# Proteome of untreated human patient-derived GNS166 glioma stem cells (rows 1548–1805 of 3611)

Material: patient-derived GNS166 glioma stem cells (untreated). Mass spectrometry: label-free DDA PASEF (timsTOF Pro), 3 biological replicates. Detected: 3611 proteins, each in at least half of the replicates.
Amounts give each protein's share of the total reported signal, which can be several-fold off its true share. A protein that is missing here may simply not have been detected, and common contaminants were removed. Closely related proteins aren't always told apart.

Targeting protein for Xklp2 (TPX2) [Q9ULW0]: 98 ppm; Mini-chromosome maintenance complex-binding protein (MCMBP) [Q9BTE3]: 97 ppm; 2-hydroxyacyl-CoA lyase 1 (HACL1) [Q9UJ83]: 97 ppm; Replication factor C subunit 5 (RFC5) [P40937]: 97 ppm; Glutathione S-transferase Mu 4 (GSTM4) [Q03013]: 97 ppm; Rab-like protein 6 (RABL6) [Q3YEC7]: 97 ppm; CD2-associated protein (CD2AP) [Q9Y5K6]: 97 ppm; Pre-mRNA-splicing factor ATP-dependent RNA helicase DHX16 (DHX16) [O60231]: 97 ppm; 14-3-3 protein eta (YWHAH) [Q04917]: 97 ppm; Cytochrome c oxidase subunit 2 (MT-CO2) [P00403]: 97 ppm; Ataxin-2 (ATXN2) [Q99700]: 97 ppm; Serine/threonine-protein phosphatase 2A 56 kDa regulatory subunit gamma isoform (PPP2R5C) [Q13362]: 97 ppm; Ras-related protein Rap-1A (RAP1A) [P62834]: 96 ppm; Bifunctional UDP-N-acetylglucosamine 2-epimerase/N-acetylmannosamine kinase (GNE) [Q9Y223]: 96 ppm; Monofunctional C1-tetrahydrofolate synthase, mitochondrial (MTHFD1L) [Q6UB35]: 96 ppm; Protein transport protein Sec24B (SEC24B) [O95487]: 96 ppm; GTPase Era, mitochondrial (ERAL1) [O75616]: 96 ppm; Multifunctional procollagen lysine hydroxylase and glycosyltransferase LH3 (PLOD3) [O60568]: 96 ppm; Sorting nexin-5 (SNX5) [Q9Y5X3]: 96 ppm; Neuropilin-2 (NRP2) [O60462]: 96 ppm; N-alpha-acetyltransferase 25, NatB auxiliary subunit (NAA25) [Q14CX7]: 96 ppm; FAS-associated factor 1 (FAF1) [Q9UNN5]: 96 ppm.
YTH domain-containing family protein 3 (YTHDF3) [Q7Z739]: 96 ppm; Protein YIPF5 (YIPF5) [Q969M3]: 96 ppm; Nuclear pore complex protein Nup160 (NUP160) [Q12769]: 96 ppm; Glycogenin-1 (GYG1) [P46976]: 95 ppm; Protein CDV3 homolog (CDV3) [Q9UKY7]: 95 ppm; U3 small nucleolar RNA-associated protein NOL7 (NOL7) [Q9UMY1]: 95 ppm; E3 ubiquitin-protein ligase Itchy homolog (ITCH) [Q96J02]: 95 ppm; Small acidic protein (SMAP) [O00193]: 95 ppm; Protein FRG1 (FRG1) [Q14331]: 95 ppm; 4'-phosphopantetheine phosphatase (PANK4) [Q9NVE7]: 95 ppm; Endoplasmic reticulum junction formation protein lunapark (LNPK) [Q9C0E8]: 95 ppm; ATP-binding cassette sub-family F member 3 (ABCF3) [Q9NUQ8]: 95 ppm; Protein scribble homolog (SCRIB) [Q14160]: 95 ppm; WD repeat-containing protein 3 (WDR3) [Q9UNX4]: 95 ppm; Cation-dependent mannose-6-phosphate receptor (M6PR) [P20645]: 95 ppm; Electrogenic aspartate/glutamate antiporter SLC25A12, mitochondrial (SLC25A12) [O75746]: 95 ppm; Scaffold protein ILK (ILK) [Q13418]: 94 ppm; DNA primase large subunit (PRIM2) [P49643]: 94 ppm; UDP-N-acetylglucosamine--peptide N-acetylglucosaminyltransferase 110 kDa subunit (OGT) [O15294]: 94 ppm; Wolframin (WFS1) [O76024]: 94 ppm; Polypeptide N-acetylgalactosaminyltransferase 2 (GALNT2) [Q10471]: 94 ppm; Cathepsin B (CTSB) [P07858]: 93 ppm.
14-3-3 protein gamma (YWHAG) [P61981]: 93 ppm; Transmembrane protein 201 (TMEM201) [Q5SNT2]: 93 ppm; Peroxisomal membrane protein PEX14 (PEX14) [O75381]: 93 ppm; SWI/SNF-related matrix-associated actin-dependent regulator of chromatin subfamily A member 4 (SMARCA4) [P51532]: 93 ppm; Elongin-C (ELOC) [Q15369]: 93 ppm; UV excision repair protein RAD23 homolog B (RAD23B) [P54727]: 92 ppm; Protein ELYS (AHCTF1) [Q8WYP5]: 92 ppm; Nucleolar complex protein 2 homolog (NOC2L) [Q9Y3T9]: 92 ppm; Protein FAM3C (FAM3C) [Q92520]: 91 ppm; Coatomer subunit epsilon (COPE) [O14579]: 91 ppm; DnaJ homolog subfamily C member 9 (DNAJC9) [Q8WXX5]: 91 ppm; Amidophosphoribosyltransferase (PPAT) [Q06203]: 91 ppm; Acyl-coenzyme A diphosphatase NUDT19 (NUDT19) [A8MXV4]: 91 ppm; Neurobeachin (NBEA) [Q8NFP9]: 91 ppm; Afadin (AFDN) [P55196]: 91 ppm; Phosphatidylinositol 4-phosphate 3-kinase C2 domain-containing subunit alpha (PIK3C2A) [O00443]: 91 ppm; Guanidinoacetate N-methyltransferase (GAMT) [Q14353]: 90 ppm; Nuclear pore complex protein Nup153 (NUP153) [P49790]: 90 ppm; Annexin A7 (ANXA7) [P20073]: 90 ppm; DnaJ homolog subfamily A member 3, mitochondrial (DNAJA3) [Q96EY1]: 90 ppm; Mediator of RNA polymerase II transcription subunit 23 (MED23) [Q9ULK4]: 90 ppm; Large ribosomal subunit protein bL20m (MRPL20) [Q9BYC9]: 90 ppm.
COUP transcription factor 1 (NR2F1) [P10589]: 90 ppm; Calbindin (CALB1) [P05937]: 90 ppm; Peroxisomal acyl-coenzyme A oxidase 1 (ACOX1) [Q15067]: 90 ppm; Transmembrane protein 245 (TMEM245) [Q9H330]: 90 ppm; Tumor protein D54 (TPD52L2) [O43399]: 90 ppm; Histone-lysine N-methyltransferase NSD2 (NSD2) [O96028]: 90 ppm; Large ribosomal subunit protein uL14m (MRPL14) [Q6P1L8]: 90 ppm; U4/U6.U5 tri-snRNP-associated protein 1 (SART1) [O43290]: 90 ppm; Ras-related protein Rab-1B (RAB1B) [Q9H0U4]: 89 ppm; Dedicator of cytokinesis protein 7 (DOCK7) [Q96N67]: 89 ppm; Chromobox protein homolog 1 (CBX1) [P83916]: 89 ppm; Serine/threonine-protein kinase N2 (PKN2) [Q16513]: 89 ppm; Protein-L-isoaspartate(D-aspartate) O-methyltransferase (PCMT1) [P22061]: 89 ppm; Exportin-7 (XPO7) [Q9UIA9]: 89 ppm; E3 ubiquitin-protein ligase UHRF1 (UHRF1) [Q96T88]: 89 ppm; V-type proton ATPase subunit d 1 (ATP6V0D1) [P61421]: 89 ppm; Protein LRATD2 (LRATD2) [Q96KN1]: 89 ppm; Pescadillo homolog (PES1) [O00541]: 89 ppm; AP-3 complex subunit mu-1 (AP3M1) [Q9Y2T2]: 88 ppm; Galectin-3-binding protein (LGALS3BP) [Q08380]: 88 ppm; U3 small nucleolar RNA-associated protein 18 homolog (UTP18) [Q9Y5J1]: 88 ppm; SR-related and CTD-associated factor 4 (SCAF4) [O95104]: 88 ppm.
Testis-expressed protein 2 (TEX2) [Q8IWB9]: 88 ppm; Regulator of nonsense transcripts 3B (UPF3B) [Q9BZI7]: 88 ppm; Small ribosomal subunit protein uS5m (MRPS5) [P82675]: 88 ppm; N-alpha-acetyltransferase 10 (NAA10) [P41227]: 88 ppm; E3 ubiquitin-protein ligase BRE1A (RNF20) [Q5VTR2]: 88 ppm; Nucleolar transcription factor 1 (UBTF) [P17480]: 88 ppm; Large ribosomal subunit protein uL1m (MRPL1) [Q9BYD6]: 88 ppm; Importin subunit alpha-4 (KPNA3) [O00505]: 88 ppm; Clustered mitochondria protein homolog (CLUH) [O75153]: 87 ppm; Rho guanine nucleotide exchange factor 2 (ARHGEF2) [Q92974]: 87 ppm; ATP-dependent zinc metalloprotease YME1L1 (YME1L1) [Q96TA2]: 87 ppm; Programmed cell death protein 6 (PDCD6) [O75340]: 87 ppm; GPI-anchor transamidase component PIGS (PIGS) [Q96S52]: 87 ppm; Choline-phosphate cytidylyltransferase A (PCYT1A) [P49585]: 87 ppm; Transcription elongation factor SPT6 (SUPT6H) [Q7KZ85]: 87 ppm; Nucleoporin NUP188 (NUP188) [Q5SRE5]: 87 ppm; Sorting nexin-4 (SNX4) [O95219]: 86 ppm; Nuclear pore complex protein Nup107 (NUP107) [P57740]: 86 ppm; Tetratricopeptide repeat protein 1 (TTC1) [Q99614]: 86 ppm; BAR/IMD domain-containing adapter protein 2 (BAIAP2) [Q9UQB8]: 86 ppm; Centromere/kinetochore protein zw10 homolog (ZW10) [O43264]: 86 ppm; AP2-associated protein kinase 1 (AAK1) [Q2M2I8]: 86 ppm.
17S U2 SnRNP complex component HTATSF1 (HTATSF1) [O43719]: 86 ppm; DnaJ homolog subfamily B member 11 (DNAJB11) [Q9UBS4]: 86 ppm; Pantothenate kinase 2, mitochondrial (PANK2) [Q9BZ23]: 86 ppm; Fumarylacetoacetase (FAH) [P16930]: 85 ppm; Splicing factor 3A subunit 2 (SF3A2) [Q15428]: 85 ppm; Testis-expressed protein 264 (TEX264) [Q9Y6I9]: 85 ppm; COP9 signalosome complex subunit 4 (COPS4) [Q9BT78]: 85 ppm; 3-keto-steroid reductase/17-beta-hydroxysteroid dehydrogenase 7 (HSD17B7) [P56937]: 85 ppm; Conserved oligomeric Golgi complex subunit 4 (COG4) [Q9H9E3]: 85 ppm; Cell division cycle protein 20 homolog (CDC20) [Q12834]: 85 ppm; Serine/threonine-protein phosphatase 4 regulatory subunit 2 (PPP4R2) [Q9NY27]: 85 ppm; Cell division cycle protein 23 homolog (CDC23) [Q9UJX2]: 85 ppm; Putative RNA-binding protein Luc7-like 1 (LUC7L) [Q9NQ29]: 85 ppm; Neurochondrin (NCDN) [Q9UBB6]: 85 ppm; SUN domain-containing protein 2 (SUN2) [Q9UH99]: 85 ppm; Proteasome subunit alpha type-2 (PSMA2) [P25787]: 85 ppm; Solute carrier family 23 member 2 (SLC23A2) [Q9UGH3]: 85 ppm; Ubiquitin conjugation factor E4 A (UBE4A) [Q14139]: 84 ppm; Phospholipid hydroperoxide glutathione peroxidase GPX4 (GPX4) [P36969]: 84 ppm; Transcriptional regulator QRICH1 (QRICH1) [Q2TAL8]: 84 ppm; Probable ATP-dependent RNA helicase DDX47 (DDX47) [Q9H0S4]: 84 ppm; Kinesin-like protein KIF22 (KIF22) [Q14807]: 84 ppm.
SRA stem-loop-interacting RNA-binding protein, mitochondrial (SLIRP) [Q9GZT3]: 84 ppm; Translocating chain-associated membrane protein 1 (TRAM1) [Q15629]: 84 ppm; ADP-ribosylation factor-like protein 8B (ARL8B) [Q9NVJ2]: 84 ppm; Exportin-5 (XPO5) [Q9HAV4]: 84 ppm; Transmembrane protein 70, mitochondrial (TMEM70) [Q9BUB7]: 84 ppm; Actin-related protein 2/3 complex subunit 5 (ARPC5) [O15511]: 84 ppm; Tubulin-specific chaperone D (TBCD) [Q9BTW9]: 83 ppm; Cytosolic purine 5'-nucleotidase (NT5C2) [P49902]: 83 ppm; Eukaryotic translation initiation factor 1A, X-chromosomal (EIF1AX) [P47813]: 83 ppm; Serine/threonine-protein phosphatase PP1-alpha catalytic subunit (PPP1CA) [P62136]: 83 ppm; Vacuolar protein sorting-associated protein 16 homolog (VPS16) [Q9H269]: 83 ppm; Rho GTPase-activating protein 18 (ARHGAP18) [Q8N392]: 83 ppm; Ubiquitin-conjugating enzyme E2 H (UBE2H) [P62256]: 83 ppm; Small ribosomal subunit protein mS23 (MRPS23) [Q9Y3D9]: 83 ppm; Small ribosomal subunit protein mS22 (MRPS22) [P82650]: 83 ppm; Dipeptidyl peptidase 1 (CTSC) [P53634]: 83 ppm; Protein O-GlcNAcase (OGA) [O60502]: 83 ppm; TIP41-like protein (TIPRL) [O75663]: 83 ppm; Transcription elongation regulator 1 (TCERG1) [O14776]: 83 ppm; Putative E3 ubiquitin-protein ligase UBR7 (UBR7) [Q8N806]: 83 ppm; Transportin-3 (TNPO3) [Q9Y5L0]: 83 ppm; Ras GTPase-activating protein 1 (RASA1) [P20936]: 82 ppm.
COP9 signalosome complex subunit 8 (COPS8) [Q99627]: 82 ppm; WD repeat-containing protein 36 (WDR36) [Q8NI36]: 82 ppm; CDK5 regulatory subunit-associated protein 3 (CDK5RAP3) [Q96JB5]: 82 ppm; Nuclear pore complex protein Nup50 (NUP50) [Q9UKX7]: 82 ppm; Laminin subunit alpha-5 (LAMA5) [O15230]: 82 ppm; Heterogeneous nuclear ribonucleoprotein L-like (HNRNPLL) [Q8WVV9]: 82 ppm; Negative elongation factor A (NELFA) [Q9H3P2]: 82 ppm; ADP-ribosylation factor-like protein 1 (ARL1) [P40616]: 82 ppm; Cytoplasmic dynein 1 intermediate chain 2 (DYNC1I2) [Q13409]: 82 ppm; Protein C-mannosyl-transferase DPY19L1 (DPY19L1) [Q2PZI1]: 82 ppm; Vacuolar protein sorting-associated protein VTA1 homolog (VTA1) [Q9NP79]: 82 ppm; Protein unc-45 homolog A (UNC45A) [Q9H3U1]: 82 ppm; E3 ubiquitin-protein ligase UBR5 (UBR5) [O95071]: 81 ppm; Pachytene checkpoint protein 2 homolog (TRIP13) [Q15645]: 81 ppm; Peptidyl-prolyl cis-trans isomerase FKBP5 (FKBP5) [Q13451]: 81 ppm; Phosphatidylinositol 4-kinase alpha (PI4KA) [P42356]: 81 ppm; Pyridoxal-dependent decarboxylase domain-containing protein 1 (PDXDC1) [Q6P996]: 81 ppm; DnaJ homolog subfamily C member 13 (DNAJC13) [O75165]: 81 ppm; TP53-binding protein 1 (TP53BP1) [Q12888]: 81 ppm; Major vault protein (MVP) [Q14764]: 81 ppm; cAMP-dependent protein kinase catalytic subunit alpha (PRKACA) [P17612]: 81 ppm; Chromobox protein homolog 3 (CBX3) [Q13185]: 81 ppm.
Beta-2-microglobulin (B2M) [P61769]: 81 ppm; Ubiquitin-conjugating enzyme E2 variant 1 (UBE2V1) [Q13404]: 81 ppm; Ras suppressor protein 1 (RSU1) [Q15404]: 81 ppm; Tyrosine-protein kinase CSK (CSK) [P41240]: 81 ppm; Tubulin gamma-1 chain (TUBG1) [P23258]: 80 ppm; Vacuolar protein sorting-associated protein 37B (VPS37B) [Q9H9H4]: 80 ppm; Casein kinase I isoform epsilon (CSNK1E) [P49674]: 80 ppm; Leucine--tRNA ligase, mitochondrial (LARS2) [Q15031]: 80 ppm; NEDD8-conjugating enzyme Ubc12 (UBE2M) [P61081]: 80 ppm; Zinc finger protein 346 (ZNF346) [Q9UL40]: 80 ppm; Long-chain fatty acid transport protein 4 (SLC27A4) [Q6P1M0]: 80 ppm; Protein LLP homolog (LLPH) [Q9BRT6]: 80 ppm; Large ribosomal subunit protein bL28m (MRPL28) [Q13084]: 80 ppm; Serine/threonine-protein phosphatase PGAM5, mitochondrial (PGAM5) [Q96HS1]: 79 ppm; U3 small nucleolar RNA-associated protein 4 homolog (UTP4) [Q969X6]: 79 ppm; Three-prime repair exonuclease 1 (TREX1) [Q9NSU2]: 79 ppm; Endoplasmic reticulum membrane protein complex subunit 7 (EMC7) [Q9NPA0]: 79 ppm; Peptidyl-prolyl cis-trans isomerase G (PPIG) [Q13427]: 79 ppm; Hepatoma-derived growth factor-related protein 2 (HDGFL2) [Q7Z4V5]: 79 ppm; Exocyst complex component 4 (EXOC4) [Q96A65]: 79 ppm; Inner nuclear membrane protein Man1 (LEMD3) [Q9Y2U8]: 79 ppm; Ras-related protein Rab-35 (RAB35) [Q15286]: 78 ppm.
Fragile X messenger ribonucleoprotein 1 (FMR1) [Q06787]: 78 ppm; TATA element modulatory factor (TMF1) [P82094]: 78 ppm; Phosphoribosyl pyrophosphate synthase-associated protein 2 (PRPSAP2) [O60256]: 78 ppm; Small ribosomal subunit protein mS39 (PTCD3) [Q96EY7]: 78 ppm; Neuronal membrane glycoprotein M6-a (GPM6A) [P51674]: 78 ppm; Peptidyl-prolyl cis-trans isomerase FKBP9 (FKBP9) [O95302]: 78 ppm; Dimethyladenosine transferase 2, mitochondrial (TFB2M) [Q9H5Q4]: 78 ppm; Putative divalent cation/proton antiporter TMEM165 (TMEM165) [Q9HC07]: 78 ppm; Mitochondrial carrier homolog 1 (MTCH1) [Q9NZJ7]: 78 ppm; Ras-related protein Rab-9A (RAB9A) [P51151]: 78 ppm; Telomere length regulation protein TEL2 homolog (TELO2) [Q9Y4R8]: 77 ppm; Mitochondrial pyruvate carrier 2 (MPC2) [O95563]: 77 ppm; Cell division cycle protein 27 homolog (CDC27) [P30260]: 77 ppm; Prolyl 4-hydroxylase subunit alpha-1 (P4HA1) [P13674]: 77 ppm; Annexin A4 (ANXA4) [P09525]: 77 ppm; DnaJ homolog subfamily C member 11 (DNAJC11) [Q9NVH1]: 77 ppm; WD repeat-containing protein 82 (WDR82) [Q6UXN9]: 76 ppm; Pre-mRNA-splicing factor 38B (PRPF38B) [Q5VTL8]: 76 ppm; Small ribosomal subunit protein mS40 (MRPS18B) [Q9Y676]: 76 ppm; Ubiquilin-1 (UBQLN1) [Q9UMX0]: 76 ppm; Serine palmitoyltransferase 1 (SPTLC1) [O15269]: 76 ppm; Serine/arginine-rich splicing factor 4 (SRSF4) [Q08170]: 76 ppm.
Protein THEM6 (THEM6) [Q8WUY1]: 76 ppm; DCC-interacting protein 13-alpha (APPL1) [Q9UKG1]: 76 ppm; Spindlin-1 (SPIN1) [Q9Y657]: 76 ppm; Lysophosphatidylserine lipase ABHD12 (ABHD12) [Q8N2K0]: 76 ppm; Rho guanine nucleotide exchange factor 40 (ARHGEF40) [Q8TER5]: 76 ppm; Leucine zipper protein 1 (LUZP1) [Q86V48]: 76 ppm; DNA-directed RNA polymerase, mitochondrial (POLRMT) [O00411]: 76 ppm; Protein S100-A16 (S100A16) [Q96FQ6]: 76 ppm; DnaJ homolog subfamily A member 2 (DNAJA2) [O60884]: 75 ppm; Cyclic GMP-AMP synthase (CGAS) [Q8N884]: 75 ppm; Peflin (PEF1) [Q9UBV8]: 75 ppm; Glycogen [starch] synthase, muscle (GYS1) [P13807]: 75 ppm; NADH dehydrogenase [ubiquinone] flavoprotein 1, mitochondrial (NDUFV1) [P49821]: 75 ppm; Anamorsin (CIAPIN1) [Q6FI81]: 75 ppm; Golgin subfamily B member 1 (GOLGB1) [Q14789]: 75 ppm; AP-3 complex subunit sigma-1 (AP3S1) [Q92572]: 75 ppm; Methylosome protein WDR77 (WDR77) [Q9BQA1]: 75 ppm; Peroxisomal sarcosine oxidase (PIPOX) [Q9P0Z9]: 75 ppm; Myotrophin (MTPN) [P58546]: 74 ppm; Glutathione S-transferase omega-1 (GSTO1) [P78417]: 74 ppm; DNA repair protein RAD50 (RAD50) [Q92878]: 74 ppm; Plexin-B2 (PLXNB2) [O15031]: 74 ppm.
A-kinase anchor protein 13 (AKAP13) [Q12802]: 74 ppm; Periodic tryptophan protein 1 homolog (PWP1) [Q13610]: 74 ppm; Lysophosphatidylcholine acyltransferase 1 (LPCAT1) [Q8NF37]: 74 ppm; Protein furry homolog-like (FRYL) [O94915]: 74 ppm; Importin-8 (IPO8) [O15397]: 74 ppm; Protein SDA1 homolog (SDAD1) [Q9NVU7]: 74 ppm; Poly(rC)-binding protein 3 (PCBP3) [P57721]: 74 ppm; Ubiquitin-conjugating enzyme E2 K (UBE2K) [P61086]: 74 ppm; M-phase phosphoprotein 8 (MPHOSPH8) [Q99549]: 74 ppm; Inhibitor of nuclear factor kappa-B kinase-interacting protein (IKBIP) [Q70UQ0]: 74 ppm; Cysteine protease ATG4A (ATG4A) [Q8WYN0]: 74 ppm; Zinc finger CCCH domain-containing protein 15 (ZC3H15) [Q8WU90]: 74 ppm; U3 small nucleolar RNA-associated protein 15 homolog (UTP15) [Q8TED0]: 74 ppm; 5'-nucleotidase domain-containing protein 1 (NT5DC1) [Q5TFE4]: 74 ppm; Ran-binding protein 9 (RANBP9) [Q96S59]: 73 ppm; 3'(2'),5'-bisphosphate nucleotidase 1 (BPNT1) [O95861]: 73 ppm.